Title: Proteome of pooled human skin biopsies from a chronic hand eczema study (1 to 248 of 1740)

This sample pools skin punch biopsies from a clinical study of chronic hand eczema, an inflammatory skin disease that mixes features of atopic dermatitis, contact dermatitis and psoriasis, together with healthy control skin. Patients were biopsied on lesional hand skin, and healthy control skin came from plastic-surgery leftovers, mainly abdomen and arm. The tissue was lysed whole and digested, and the peptides were analysed by label-free shotgun mass spectrometry.

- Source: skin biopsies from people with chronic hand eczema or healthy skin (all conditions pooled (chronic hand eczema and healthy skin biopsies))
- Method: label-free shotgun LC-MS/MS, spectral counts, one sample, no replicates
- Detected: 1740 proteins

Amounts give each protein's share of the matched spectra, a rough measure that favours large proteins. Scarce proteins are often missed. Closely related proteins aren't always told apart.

rank	gene	protein	abundance (%)
1	KRT14	Keratin, type I cytoskeletal 14	2.2
2	KRT1	Keratin, type II cytoskeletal 1	2
3	KRT6A	Keratin, type II cytoskeletal 6A	1.8
4	DSP	Desmoplakin	1.4
5	ALB	Albumin	1.2
6	HBA1	Hemoglobin subunit alpha	1.1
7	KRT10	Keratin, type I cytoskeletal 10	1.1
8	KRT5	Keratin, type II cytoskeletal 5	1.1
9	HBB	Hemoglobin subunit beta	0.98
10	KRT9	Keratin, type I cytoskeletal 9	0.96
11	KRT16	Keratin, type I cytoskeletal 16	0.85
12	AHNAK	Neuroblast differentiation-associated protein AHNAK	0.84
13	PLEC	Plectin	0.81
14	APOB	Apolipoprotein B-100	0.75
15	KRT2	Keratin, type II cytoskeletal 2 epidermal	0.69
16	MYH9	Myosin-9	0.66
17	COL6A3	Collagen alpha-3(VI) chain	0.58
18	EPPK1	Epiplakin	0.56
19	ACTB	Actin, cytoplasmic 1	0.53
20	FLNA	Filamin-A	0.51
21	FLG	Filaggrin	0.51
22	DYNC1H1	Cytoplasmic dynein 1 heavy chain 1	0.48
23	KRT17	Keratin, type I cytoskeletal 17	0.46
24	JUP	Junction plakoglobin	0.37
25	SPTA1	Spectrin alpha chain, erythrocytic 1	0.36
26	FLNB	Filamin-B	0.36
27	GAPDH	Glyceraldehyde-3-phosphate dehydrogenase	0.35
28	SPTAN1	Spectrin alpha chain, non-erythrocytic 1	0.35
29	C3	Complement C3	0.35
30	TNXB	Tenascin-X	0.33
31	FASN	Fatty acid synthase	0.32
32	PPL	Periplakin	0.31
33	PKP1	Plakophilin-1	0.31
34	EEF1A1	Elongation factor 1-alpha 1	0.31
35	MACF1	Microtubule-actin cross-linking factor 1, isoforms 1/2/3/4/5	0.31
36	SPTB	Spectrin beta chain, erythrocytic	0.31
37	EEF2	Elongation factor 2	0.31
38	CLTC	Clathrin heavy chain 1	0.31
39	DSG1	Desmoglein-1	0.3
40	IQGAP1	Ras GTPase-activating-like protein IQGAP1	0.3
41	PRKDC	DNA-dependent protein kinase catalytic subunit	0.3
42	ACTN4	Alpha-actinin-4	0.28
43	FABP5	Fatty acid-binding protein 5	0.27
44	A2M	Alpha-2-macroglobulin	0.25
45	TF	Serotransferrin	0.25
46	ENO1	Alpha-enolase	0.24
47	LMNA	Prelamin-A/C	0.23
48	VIM	Vimentin	0.23
49	HSP90AB1	Heat shock protein HSP 90-beta	0.23
50	TUBB	Tubulin beta chain	0.23
51	COL7A1	Collagen alpha-1(VII) chain	0.22
52	EVPL	Envoplakin	0.22
53	FLG2	Filaggrin-2	0.22
54	HSPA8	Heat shock cognate 71 kDa protein	0.21
55	HRNR	Hornerin	0.2
56	SPTBN2	Spectrin beta chain, non-erythrocytic 2	0.2
57	DSC1	Desmocollin-1	0.2
58	SFN	14-3-3 protein sigma	0.2
59	IDE	Insulin-degrading enzyme	0.2
60	FGA	Fibrinogen alpha chain	0.2
61	TLN1	Talin-1	0.2
62	ATP5F1B	ATP synthase F(1) complex subunit beta, mitochondrial	0.2
63	COL6A1	Collagen alpha-1(VI) chain	0.19
64	SBSN	Suprabasin	0.19
65	LGALS7	Galectin-7	0.19
66	TUBA1B	Tubulin alpha-1B chain	0.19
67	ANK1	Ankyrin-1	0.18
68	TNC	Tenascin	0.18
69	COL6A2	Collagen alpha-2(VI) chain	0.18
70	MSN	Moesin	0.18
71	VCP	Transitional endoplasmic reticulum ATPase	0.18
72	ATP1A1	Sodium/potassium-transporting ATPase subunit alpha-1	0.18
73	PLS3	Plastin-3	0.18
74	HSPA1A	Heat shock 70 kDa protein 1A	0.18
75	SERPINB3	Serpin B3	0.18
76	PKM	Pyruvate kinase PKM	0.18
77	C4B	Complement C4-B	0.18
78	IVL	Involucrin	0.18
79	COL1A1	Collagen alpha-1(I) chain	0.17
80	CA1	Carbonic anhydrase 1	0.17
81	UBA1	Ubiquitin-like modifier-activating enzyme 1	0.17
82	ANXA2	Annexin A2	0.17
83	FGB	Fibrinogen beta chain	0.17
84	FGG	Fibrinogen gamma chain	0.17
85	TRIM29	Tripartite motif-containing protein 29	0.17
86	PGK1	Phosphoglycerate kinase 1	0.16
87	FBN1	Fibrillin-1	0.16
88	DSC3	Desmocollin-3	0.16
89	KRT78	Keratin, type II cytoskeletal 78	0.16
90	VCL	Vinculin	0.15
91	SERPINB5	Serpin B5	0.15
92	S100A9	Protein S100-A9	0.15
93	TGM3	Protein-glutamine gamma-glutamyltransferase E	0.15
94	SERPINA1	Alpha-1-antitrypsin	0.15
95	EIF4A1	Eukaryotic initiation factor 4A-I	0.15
96	CTNNA1	Catenin alpha-1	0.15
97	EPRS1	Bifunctional glutamate/proline--tRNA ligase	0.15
98	CAT	Catalase	0.15
99	SPTBN1	Spectrin beta chain, non-erythrocytic 1	0.15
100	GDI2	Rab GDP dissociation inhibitor beta	0.14
101	AHNAK2	Protein AHNAK2	0.14
102	HSPA5	Endoplasmic reticulum chaperone BiP	0.14
103	SLC4A1	Band 3 anion transport protein	0.14
104	APOA1	Apolipoprotein A-I	0.14
105	FN1	Fibronectin	0.14
106	TCP1	T-complex protein 1 subunit alpha	0.14
107	PDCD6IP	Programmed cell death 6-interacting protein	0.14
108	IGHG3	Immunoglobulin heavy constant gamma 3	0.14
109	GSN	Gelsolin	0.14
110	HADHA	Trifunctional enzyme subunit alpha, mitochondrial	0.13
111	GCN1	Stalled ribosome sensor GCN1	0.13
112	DHX9	ATP-dependent RNA helicase A	0.13
113	VARS1	Valine--tRNA ligase	0.13
114	PSMD2	26S proteasome non-ATPase regulatory subunit 2	0.13
115	CCT8	T-complex protein 1 subunit theta	0.13
116	P4HB	Protein disulfide-isomerase	0.13
117	HSP90AA1	Heat shock protein HSP 90-alpha	0.13
118	CAND1	Cullin-associated NEDD8-dissociated protein 1	0.13
119	CAPN1	Calpain-1 catalytic subunit	0.13
120	DDX3X	ATP-dependent RNA helicase DDX3X	0.12
121	MVP	Major vault protein	0.12
122	RNH1	Ribonuclease inhibitor	0.12
123	CCT5	T-complex protein 1 subunit epsilon	0.12
124	CAP1	Adenylyl cyclase-associated protein 1	0.12
125	PKP3	Plakophilin-3	0.12
126	POF1B	Protein POF1B	0.12
127	IARS1	Isoleucine--tRNA ligase, cytoplasmic	0.12
128	PYGB	Glycogen phosphorylase, brain form	0.12
129	KPNB1	Importin subunit beta-1	0.12
130	KRT80	Keratin, type II cytoskeletal 80	0.12
131	CCT2	T-complex protein 1 subunit beta	0.12
132	LDHA	L-lactate dehydrogenase A chain	0.12
133	TKT	Transketolase	0.12
134	DPYSL2	Dihydropyrimidinase-related protein 2	0.12
135	YWHAZ	14-3-3 protein zeta/delta	0.12
136	MYOF	Myoferlin	0.12
137	H2BC5	Histone H2B type 1-D	0.12
138	SND1	Staphylococcal nuclease domain-containing protein 1	0.12
139	EIF3A	Eukaryotic translation initiation factor 3 subunit A	0.12
140	CFH	Complement factor H	0.12
141	PA2G4	Proliferation-associated protein 2G4	0.11
142	LARS1	Leucine--tRNA ligase, cytoplasmic	0.11
143	HP	Haptoglobin	0.11
144	PPP2R1A	Serine/threonine-protein phosphatase 2A 65 kDa regulatory subunit A alpha isoform	0.11
145	EIF4G1	Eukaryotic translation initiation factor 4 gamma 1	0.11
146	ALDOA	Fructose-bisphosphate aldolase A	0.11
147	SERPINB12	Serpin B12	0.11
148	DSG3	Desmoglein-3	0.11
149	PHGDH	D-3-phosphoglycerate dehydrogenase	0.11
150	HSPB1	Heat shock protein beta-1	0.11
151	HSPD1	60 kDa heat shock protein, mitochondrial	0.11
152	CASP14	Caspase-14	0.11
153	NPEPPS	Puromycin-sensitive aminopeptidase	0.11
154	PGM2	Phosphopentomutase	0.11
155	LCP1	Plastin-2	0.11
156	HNRNPM	Heterogeneous nuclear ribonucleoprotein M	0.11
157	LRPPRC	Leucine-rich PPR motif-containing protein, mitochondrial	0.11
158	PRPF8	Pre-mRNA-processing-splicing factor 8	0.11
159	EZR	Ezrin	0.11
160	CTNNB1	Catenin beta-1	0.11
161	RPS3A	Small ribosomal subunit protein eS1	0.11
162	HSPA4	Heat shock 70 kDa protein 4	0.11
163	ALDH2	Aldehyde dehydrogenase, mitochondrial	0.11
164	FAM83H	Protein FAM83H	0.11
165	COPA	Coatomer subunit alpha	0.1
166	LMNB1	Lamin-B1	0.1
167	HAL	Histidine ammonia-lyase	0.1
168	ILF3	Interleukin enhancer-binding factor 3	0.1
169	AP1B1	AP-1 complex subunit beta-1	0.1
170	S100A7	Protein S100-A7	0.1
171	KRT6B	Keratin, type II cytoskeletal 6B	0.1
172	CALML3	Calmodulin-like protein 3	0.1
173	YWHAE	14-3-3 protein epsilon	0.1
174	HSPG2	Basement membrane-specific heparan sulfate proteoglycan core protein	0.1
175	ANXA8L1	Annexin A8-like protein 1	0.1
176	TGFBI	Transforming growth factor-beta-induced protein ig-h3	0.1
177	HSPA9	Stress-70 protein, mitochondrial	0.1
178	CCT3	T-complex protein 1 subunit gamma	0.1
179	ATP6V1A	V-type proton ATPase catalytic subunit A	0.1
180	MYO1C	Unconventional myosin-Ic	0.1
181	CYFIP1	Cytoplasmic FMR1-interacting protein 1	0.098
182	PDIA3	Protein disulfide-isomerase A3	0.098
183	ACTN1	Alpha-actinin-1	0.098
184	HNRNPK	Heterogeneous nuclear ribonucleoprotein K	0.098
185	EEF1G	Elongation factor 1-gamma	0.098
186	TYMP	Thymidine phosphorylase	0.098
187	RPL5	Large ribosomal subunit protein uL18	0.098
188	HSP90B1	Endoplasmin	0.098
189	TGM1	Protein-glutamine gamma-glutamyltransferase K	0.098
190	HK1	Hexokinase-1	0.098
191	POSTN	Periostin	0.098
192	KRT23	Keratin, type I cytoskeletal 23	0.098
193	NCL	Nucleolin	0.098
194	RPN1	Dolichyl-diphosphooligosaccharide--protein glycosyltransferase subunit 1	0.095
195	ACO2	Aconitate hydratase, mitochondrial	0.095
196	NIBAN2	Protein Niban 2	0.095
197	DDX1	ATP-dependent RNA helicase DDX1	0.095
198	SNRNP200	U5 small nuclear ribonucleoprotein 200 kDa helicase	0.095
199	A2ML1	Alpha-2-macroglobulin-like protein 1	0.091
200	HNRNPU	Heterogeneous nuclear ribonucleoprotein U	0.091
201	COL1A2	Collagen alpha-2(I) chain	0.091
202	HNRNPA2B1	Heterogeneous nuclear ribonucleoproteins A2/B1	0.091
203	PNP	Purine nucleoside phosphorylase	0.091
204	CCT7	T-complex protein 1 subunit eta	0.091
205	SELENBP1	Methanethiol oxidase	0.091
206	XRCC5	X-ray repair cross-complementing protein 5	0.091
207	ANXA1	Annexin A1	0.091
208	PSMD1	26S proteasome non-ATPase regulatory subunit 1	0.091
209	GSTP1	Glutathione S-transferase P	0.091
210	CALML5	Calmodulin-like protein 5	0.091
211	ATP6V1B2	V-type proton ATPase subunit B, brain isoform	0.091
212	QARS1	Glutamine--tRNA ligase	0.091
213	GPI	Glucose-6-phosphate isomerase	0.088
214	XRCC6	X-ray repair cross-complementing protein 6	0.088
215	RPS3	Small ribosomal subunit protein uS3	0.088
216	GSDMA	Gasdermin-A	0.088
217	SERPINB13	Serpin B13	0.088
218	PRDX1	Peroxiredoxin-1	0.088
219	PGAM1	Phosphoglycerate mutase 1	0.088
220	ARG1	Arginase-1	0.088
221	ATP2A2	Sarcoplasmic/endoplasmic reticulum calcium ATPase 2	0.088
222	ANXA4	Annexin A4	0.088
223	PPIA	Peptidyl-prolyl cis-trans isomerase A	0.088
224	CTNND1	Catenin delta-1	0.088
225	CP	Ceruloplasmin	0.088
226	ATP5F1A	ATP synthase F(1) complex subunit alpha, mitochondrial	0.088
227	CCT6A	T-complex protein 1 subunit zeta	0.088
228	FSCN1	Fascin	0.088
229	YARS1	Tyrosine--tRNA ligase, cytoplasmic	0.088
230	PFN1	Profilin-1	0.088
231	RPL10A	Large ribosomal subunit protein uL1	0.084
232	VPS35	Vacuolar protein sorting-associated protein 35	0.084
233	NAPA	Alpha-soluble NSF attachment protein	0.084
234	S100A8	Protein S100-A8	0.084
235	BLMH	Bleomycin hydrolase	0.084
236	SERBP1	SERPINE1 mRNA-binding protein 1	0.084
237	HDLBP	Vigilin	0.084
238	KIF5B	Kinesin-1 heavy chain	0.084
239	BGN	Biglycan	0.084
240	ACTA2	Actin, aortic smooth muscle	0.084
241	CKAP4	Cytoskeleton-associated protein 4	0.084
242	TPI1	Triosephosphate isomerase	0.084
243	GARS1	Glycine--tRNA ligase	0.084
244	ALDH3A1	Aldehyde dehydrogenase, dimeric NADP-preferring	0.084
245	ITGB4	Integrin beta-4	0.084
246	ANXA5	Annexin A5	0.081
247	IGHA1	Immunoglobulin heavy constant alpha 1	0.081
248	HSPA2	Heat shock-related 70 kDa protein 2	0.081

Values are each protein's share of total spectra in the pooled patient and control material, not absolute amounts. Epidermal structural proteins lead the list: basal keratins KRT5 and KRT14, suprabasal KRT1, KRT10 and KRT2, desmosomal desmoplakin, plakoglobin and desmoglein-1, plakins, and filaggrin. The stress keratins KRT6A, KRT16 and KRT17, typical of hyperproliferative or wounded epidermis, rank high, as does the palm- and sole-type keratin KRT9. Haemoglobin, albumin, apolipoprotein B and erythrocyte spectrins come from blood within the biopsy, and dermal collagens VI and VII and tenascin-X reflect the underlying connective tissue.